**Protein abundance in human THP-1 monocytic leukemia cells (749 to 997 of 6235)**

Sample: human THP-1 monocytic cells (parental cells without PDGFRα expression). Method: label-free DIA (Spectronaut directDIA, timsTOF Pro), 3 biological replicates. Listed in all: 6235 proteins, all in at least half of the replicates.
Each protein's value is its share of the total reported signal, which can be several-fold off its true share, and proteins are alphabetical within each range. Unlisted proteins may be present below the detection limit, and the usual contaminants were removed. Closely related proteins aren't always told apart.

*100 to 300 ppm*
Gene,Accession,Description
AARS2,Q5JTZ9,"Alanine--tRNA ligase, mitochondrial"
ABCF2,Q9UG63,ATP-binding cassette sub-family F member 2
ABHD14B,Q96IU4,Putative protein-lysine deacylase ABHD14B
ACAA2,P42765,"3-ketoacyl-CoA thiolase, mitochondrial"
ACAD9,Q9H845,"Complex I assembly factor ACAD9, mitochondrial"
ACADVL,P49748,"Very long-chain specific acyl-CoA dehydrogenase, mitochondrial"
ACIN1,Q9UKV3,Apoptotic chromatin condensation inducer in the nucleus
ADSS2,P30520,Adenylosuccinate synthetase isozyme 2
AIFM1,O95831,"Apoptosis-inducing factor 1, mitochondrial"
AIMP1,Q12904,Aminoacyl tRNA synthase complex-interacting multifunctional protein 1
AK1,P00568,Adenylate kinase isoenzyme 1
AKR7A2,O43488,Aflatoxin B1 aldehyde reductase member 2
ALDH16A1,Q8IZ83,Aldehyde dehydrogenase family 16 member A1
ALDH18A1,P54886,Delta-1-pyrroline-5-carboxylate synthase
ANXA7,P20073,Annexin A7
ARF4,P18085,ADP-ribosylation factor 4
ARHGAP1,Q07960,Rho GTPase-activating protein 1
ARHGEF1,Q92888,Rho guanine nucleotide exchange factor 1
ARPC3,O15145,Actin-related protein 2/3 complex subunit 3
ATP1B3,P54709,Sodium/potassium-transporting ATPase subunit beta-3
ATP6V1C1,P21283,V-type proton ATPase subunit C 1
ATP6V1H,Q9UI12,V-type proton ATPase subunit H
ATXN2L,Q8WWM7,Ataxin-2-like protein
BRI3BP,Q8WY22,BRI3-binding protein
BRIX1,Q8TDN6,Ribosome biogenesis protein BRX1 homolog
BTF3,P20290,Transcription factor BTF3
BZW1,Q7L1Q6,eIF5-mimic protein 2
C1QBP,Q07021,"Complement component 1 Q subcomponent-binding protein, mitochondrial"
CALU,O43852,Calumenin
CAPNS1,P04632,Calpain small subunit 1
CARS1,P49589,"Cysteine--tRNA ligase, cytoplasmic"
CBR1,P16152,Carbonyl reductase [NADPH] 1
CCAR1,Q8IX12,Cell division cycle and apoptosis regulator protein 1
CD63,P08962,CD63 antigen
CDC5L,Q99459,Cell division cycle 5-like protein
CDK6,Q00534,Cyclin-dependent kinase 6
CHAMP1,Q96JM3,Chromosome alignment-maintaining phosphoprotein 1
CHI3L1,P36222,Chitinase-3-like protein 1
CHORDC1,Q9UHD1,Cysteine and histidine-rich domain-containing protein 1
CKAP2,Q8WWK9,Cytoskeleton-associated protein 2
CKB,P12277,Creatine kinase B-type
CLTA,P09496,Clathrin light chain A
CLTB,P09497,Clathrin light chain B
CNPY3,Q9BT09,Protein canopy homolog 3
COX5A,P20674,"Cytochrome c oxidase subunit 5A, mitochondrial"
CPSF7,Q8N684,Cleavage and polyadenylation specificity factor subunit 7
CPT1A,P50416,"Carnitine O-palmitoyltransferase 1, liver isoform"
CSK,P41240,Tyrosine-protein kinase CSK
CSTF3,Q12996,Cleavage stimulation factor subunit 3
CUL1,Q13616,Cullin-1
DAZAP1,Q96EP5,DAZ-associated protein 1
DCXR,Q7Z4W1,L-xylulose reductase
DDX39A,O00148,ATP-dependent RNA helicase DDX39A
DDX39B,Q13838,Spliceosome RNA helicase DDX39B
DDX3X,O00571,ATP-dependent RNA helicase DDX3X
DDX42,Q86XP3,ATP-dependent RNA helicase DDX42
DHCR24,Q15392,Delta(24)-sterol reductase
DHX38,Q92620,Pre-mRNA-splicing factor ATP-dependent RNA helicase PRP16
DKC1,O60832,H/ACA ribonucleoprotein complex subunit DKC1
DLST,P36957,"Dihydrolipoyllysine-residue succinyltransferase component of 2-oxoglutarate dehydrogenase complex, mitochondrial"
DNAJB1,P25685,DnaJ homolog subfamily B member 1
DNAJB11,Q9UBS4,DnaJ homolog subfamily B member 11
DNAJC3,Q13217,DnaJ homolog subfamily C member 3
DNAJC7,Q99615,DnaJ homolog subfamily C member 7
DNAJC9,Q8WXX5,DnaJ homolog subfamily C member 9
DNM1L,O00429,Dynamin-1-like protein
DNMT1,P26358,DNA (cytosine-5)-methyltransferase 1
DOCK8,Q8NF50,Dedicator of cytokinesis protein 8
DPP3,Q9NY33,Dipeptidyl peptidase 3
EDC4,Q6P2E9,Enhancer of mRNA-decapping protein 4
EFTUD2,Q15029,116 kDa U5 small nuclear ribonucleoprotein component
EIF2A,Q9BY44,Eukaryotic translation initiation factor 2A
EIF2AK2,P19525,"Interferon-induced, double-stranded RNA-activated protein kinase"
EIF2B1,Q14232,Translation initiation factor eIF2B subunit alpha
EIF3B,P55884,Eukaryotic translation initiation factor 3 subunit B
EIF3D,O15371,Eukaryotic translation initiation factor 3 subunit D
EIF4A2,Q14240,Eukaryotic initiation factor 4A-II
EIF4G3,O43432,Eukaryotic translation initiation factor 4 gamma 3
EIF5B,O60841,Eukaryotic translation initiation factor 5B
ERH,P84090,Enhancer of rudimentary homolog
ERLIN1,O75477,Erlin-1
ESYT2,A0FGR8,Extended synaptotagmin-2
FAF1,Q9UNN5,FAS-associated factor 1
FUBP3,Q96I24,Far upstream element-binding protein 3
FXR1,P51114,RNA-binding protein FXR1
GATD3,P0DPI2,"Glutamine amidotransferase-like class 1 domain-containing protein 3, mitochondrial"
GCN1,Q92616,Stalled ribosome sensor GCN1
GET3,O43681,ATPase GET3
GLOD4,Q9HC38,Glyoxalase domain-containing protein 4
GLRX3,O76003,Glutaredoxin-3
GNL3,Q9BVP2,Guanine nucleotide-binding protein-like 3
GRIPAP1,Q4V328,GRIP1-associated protein 1
GRK2,P25098,Beta-adrenergic receptor kinase 1
GRPEL1,Q9HAV7,"GrpE protein homolog 1, mitochondrial"
GSR,P00390,"Glutathione reductase, mitochondrial"
H3-3A,P84243,Histone H3.3
HCFC1,P51610,Host cell factor 1
HDAC1,Q13547,Histone deacetylase 1
HDLBP,Q00341,Vigilin
HINT1,P49773,Adenosine 5'-monophosphoramidase HINT1
HM13,Q8TCT9,Signal peptide peptidase
HMBS,P08397,Porphobilinogen deaminase
HMGN1,P05114,Non-histone chromosomal protein HMG-14
HNRNPA0,Q13151,Heterogeneous nuclear ribonucleoprotein A0
HNRNPUL1,Q9BUJ2,Heterogeneous nuclear ribonucleoprotein U-like protein 1
HNRNPUL2,Q1KMD3,Heterogeneous nuclear ribonucleoprotein U-like protein 2
HSDL2,Q6YN16,Hydroxysteroid dehydrogenase-like protein 2
IMPA1,P29218,Inositol monophosphatase 1
INPP5D,Q92835,"Phosphatidylinositol 3,4,5-trisphosphate 5-phosphatase 1"
IRF2BP2,Q7Z5L9,Interferon regulatory factor 2-binding protein 2
ITGA5,P08648,Integrin alpha-5
ITGB1,P05556,Integrin beta-1
KIF5B,P33176,Kinesin-1 heavy chain
LARP1,Q6PKG0,La-related protein 1
LTA4H,P09960,Leukotriene A-4 hydrolase
MAPK14,Q16539,Mitogen-activated protein kinase 14
MAPRE1,Q15691,Microtubule-associated protein RP/EB family member 1
ME1,P48163,NADP-dependent malic enzyme
ME2,P23368,"NAD-dependent malic enzyme, mitochondrial"
MRPS22,P82650,Small ribosomal subunit protein mS22
MRTO4,Q9UKD2,mRNA turnover protein 4 homolog
MTCH2,Q9Y6C9,Mitochondrial carrier homolog 2
MVP,Q14764,Major vault protein
MYDGF,Q969H8,Myeloid-derived growth factor
MYO18A,Q92614,Unconventional myosin-XVIIIa
NAA15,Q9BXJ9,"N-alpha-acetyltransferase 15, NatA auxiliary subunit"
NAT10,Q9H0A0,RNA cytidine acetyltransferase
NAXE,Q8NCW5,NAD(P)H-hydrate epimerase
NCAM1,P13591,Neural cell adhesion molecule 1
NCBP1,Q09161,Nuclear cap-binding protein subunit 1
NDUFS1,P28331,"NADH-ubiquinone oxidoreductase 75 kDa subunit, mitochondrial"
NDUFS3,O75489,"NADH dehydrogenase [ubiquinone] iron-sulfur protein 3, mitochondrial"
NMT1,P30419,Glycylpeptide N-tetradecanoyltransferase 1
NOP56,O00567,Nucleolar protein 56
NOP58,Q9Y2X3,Nucleolar protein 58
NUDT21,O43809,Cleavage and polyadenylation specificity factor subunit 5
OCIAD1,Q9NX40,OCIA domain-containing protein 1
OSTF1,Q92882,Osteoclast-stimulating factor 1
OXCT1,P55809,"Succinyl-CoA:3-ketoacid coenzyme A transferase 1, mitochondrial"
PABPN1,Q86U42,Polyadenylate-binding protein 2
PACSIN2,Q9UNF0,Protein kinase C and casein kinase substrate in neurons protein 2
PAK2,Q13177,Serine/threonine-protein kinase PAK 2
PCNP,Q8WW12,PEST proteolytic signal-containing nuclear protein
PDAP1,Q13442,28 kDa heat- and acid-stable phosphoprotein
PDCD10,Q9BUL8,Programmed cell death protein 10
PDCD11,Q14690,Protein RRP5 homolog
PES1,O00541,Pescadillo homolog
PFKL,P17858,"ATP-dependent 6-phosphofructokinase, liver type"
PGAM5,Q96HS1,"Serine/threonine-protein phosphatase PGAM5, mitochondrial"
PGLS,O95336,6-phosphogluconolactonase
PHF5A,Q7RTV0,PHD finger-like domain-containing protein 5A
PLAA,Q9Y263,Phospholipase A-2-activating protein
PLD4,Q96BZ4,5'-3' exonuclease PLD4
PLPBP,O94903,Pyridoxal phosphate homeostasis protein
PMPCA,Q10713,Mitochondrial-processing peptidase subunit alpha
PMPCB,O75439,Mitochondrial-processing peptidase subunit beta
PMVK,Q15126,Phosphomevalonate kinase
PNPT1,Q8TCS8,"Polyribonucleotide nucleotidyltransferase 1, mitochondrial"
POR,P16435,NADPH--cytochrome P450 reductase
PPP1CA,P62136,Serine/threonine-protein phosphatase PP1-alpha catalytic subunit
PPP2CA,P67775,Serine/threonine-protein phosphatase 2A catalytic subunit alpha isoform
PRDX5,P30044,"Peroxiredoxin-5, mitochondrial"
PREP,P48147,Prolyl endopeptidase
PRKAR2A,P13861,cAMP-dependent protein kinase type II-alpha regulatory subunit
PRKCD,Q05655,Protein kinase C delta type
PRPF40A,O75400,Pre-mRNA-processing factor 40 homolog A
PRPF6,O94906,Pre-mRNA-processing factor 6
PRPF8,Q6P2Q9,Pre-mRNA-processing-splicing factor 8
PRTN3,P24158,Myeloblastin
PSMB10,P40306,Proteasome subunit beta type-10
PSMB2,P49721,Proteasome subunit beta type-2
PSMC5,P62195,26S proteasome regulatory subunit 8
PSMD4,P55036,26S proteasome non-ATPase regulatory subunit 4
PSMD6,Q15008,26S proteasome non-ATPase regulatory subunit 6
PSPC1,Q8WXF1,Paraspeckle component 1
PYGL,P06737,"Glycogen phosphorylase, liver form"
RAB2A,P61019,Ras-related protein Rab-2A
RAB35,Q15286,Ras-related protein Rab-35
RBBP4,Q09028,Histone-binding protein RBBP4
RCC1,P18754,Regulator of chromosome condensation
RECQL,P46063,ATP-dependent DNA helicase Q1
RFC3,P40938,Replication factor C subunit 3
RNASEH2B,Q5TBB1,Ribonuclease H2 subunit B
RPF2,Q9H7B2,Ribosome production factor 2 homolog
RPL36A,P83881,Large ribosomal subunit protein eL42
RPL37,P61927,Large ribosomal subunit protein eL37
RPS10,P46783,Small ribosomal subunit protein eS10
RPS24,P62847,Small ribosomal subunit protein eS24
RPS29,P62273,Small ribosomal subunit protein uS14
RPS4Y1,P22090,"Small ribosomal subunit protein eS4, Y isoform 1"
RRM1,P23921,Ribonucleoside-diphosphate reductase large subunit
RRS1,Q15050,Ribosome biogenesis regulatory protein homolog
SAFB,Q15424,Scaffold attachment factor B1
SCAF11,Q99590,Protein SCAF11
SCCPDH,Q8NBX0,Saccharopine dehydrogenase-like oxidoreductase
SERPINB8,P50452,Serpin B8
SET,Q01105,Protein SET
SF1,Q15637,Splicing factor 1
SF3A1,Q15459,Splicing factor 3A subunit 1
SFXN1,Q9H9B4,Sideroflexin-1
SMAP,O00193,Small acidic protein
SMC2,O95347,Structural maintenance of chromosomes protein 2
SMC4,Q9NTJ3,Structural maintenance of chromosomes protein 4
SNRPD3,P62318,Small nuclear ribonucleoprotein Sm D3
SNX5,Q9Y5X3,Sorting nexin-5
SON,P18583,Protein SON
SRP54,P61011,Signal recognition particle subunit SRP54
SRP72,O76094,Signal recognition particle subunit SRP72
SRP9,P49458,Signal recognition particle 9 kDa protein
SRRM2,Q9UQ35,Serine/arginine repetitive matrix protein 2
SSR1,P43307,Translocon-associated protein subunit alpha
STOM,P27105,Stomatin
STOML2,Q9UJZ1,"Stomatin-like protein 2, mitochondrial"
STXBP3,O00186,Syntaxin-binding protein 3
SUCLG1,P53597,"Succinate--CoA ligase [ADP/GDP-forming] subunit alpha, mitochondrial"
SUN2,Q9UH99,SUN domain-containing protein 2
SYNGR2,O43760,Synaptogyrin-2
TAP2,Q03519,Antigen peptide transporter 2
TBCB,Q99426,Tubulin-folding cofactor B
TCERG1,O14776,Transcription elongation regulator 1
TCOF1,Q13428,Treacle protein
TFAM,Q00059,"Transcription factor A, mitochondrial"
TFRC,P02786,Transferrin receptor protein 1
TIPRL,O75663,TIP41-like protein
TMT1B,Q6UX53,Thiol S-methyltransferase TMT1B
TOMM40,O96008,Mitochondrial import receptor subunit TOM40 homolog
TOP2A,P11388,DNA topoisomerase 2-alpha
TRA2B,P62995,Transformer-2 protein homolog beta
TRIM25,Q14258,E3 ubiquitin/ISG15 ligase TRIM25
TSFM,P43897,"Elongation factor Ts, mitochondrial"
TSPYL5,Q86VY4,Testis-specific Y-encoded-like protein 5
TUT4,Q5TAX3,Terminal uridylyltransferase 4
TWF2,Q6IBS0,Twinfilin-2
TXNDC12,O95881,Thioredoxin domain-containing protein 12
TXNDC5,Q8NBS9,Thioredoxin domain-containing protein 5
TYMS,P04818,Thymidylate synthase
U2SURP,O15042,U2 snRNP-associated SURP motif-containing protein
UBA7,P41226,Ubiquitin-like modifier-activating enzyme 7
UBE2V2,Q15819,Ubiquitin-conjugating enzyme E2 variant 2
UBL5,Q9BZL1,Ubiquitin-like protein 5
UBR4,Q5T4S7,E3 ubiquitin-protein ligase UBR4
UGGT1,Q9NYU2,UDP-glucose:glycoprotein glucosyltransferase 1
USP7,Q93009,Ubiquitin carboxyl-terminal hydrolase 7
VAT1,Q99536,Synaptic vesicle membrane protein VAT-1 homolog
VAV1,P15498,Proto-oncogene vav
WDR43,Q15061,WD repeat-containing protein 43
WDR77,Q9BQA1,Methylosome protein WDR77
XPNPEP1,Q9NQW7,Xaa-Pro aminopeptidase 1
YWHAH,Q04917,14-3-3 protein eta